# Felis catus TFG, Trafficking from ER to golgi regulator

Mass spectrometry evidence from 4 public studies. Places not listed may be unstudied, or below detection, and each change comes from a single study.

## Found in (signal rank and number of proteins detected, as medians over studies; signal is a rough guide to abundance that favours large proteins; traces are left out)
• oocytes  rank 280 of 3200 (1 study)
• connective tissue  rank 340 of 1800 (1 study)
• blood serum  rank 450 of 1600 (1 study)
• skeletal muscle  rank 1300 of 2100 (1 study)
• renal cortex  rank 1600 of 2600 (1 study)